Title: Tryptophyl-Leucine

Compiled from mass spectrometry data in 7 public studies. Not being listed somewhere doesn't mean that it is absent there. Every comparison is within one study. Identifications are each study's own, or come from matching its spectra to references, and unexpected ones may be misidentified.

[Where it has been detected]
- feces (Homo sapiens) | 2 studies
- jejunum lumen (Homo sapiens) | 1 study
- intestinal lumen (Homo sapiens) | 1 study
- stool (Homo sapiens) | 1 study
- A549 cells (Homo sapiens) | 1 study
- A549 cells (Homo sapiens with Rickettsia parkeri) | 1 study
- urine (Homo sapiens) | 1 study
- cecal contents (Mus musculus) | 1 study
- cecal contents (Mus musculus with Eggerthella lenta) | 1 study
- large intestine contents (Mus musculus) | 1 study
- large intestine contents (Mus musculus with Eggerthella lenta) | 1 study
- small intestine contents (Mus musculus) | 1 study
- small intestine contents (Mus musculus with Eggerthella lenta) | 1 study

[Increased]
- feces of infants and young children; age 2 months vs birth: 3.2x (n=40)
- feces of infants and young children; age 6 months vs birth: 4.1x (n=40)
- human feces; colorectal adenoma vs healthy controls: 2.1x (n=30)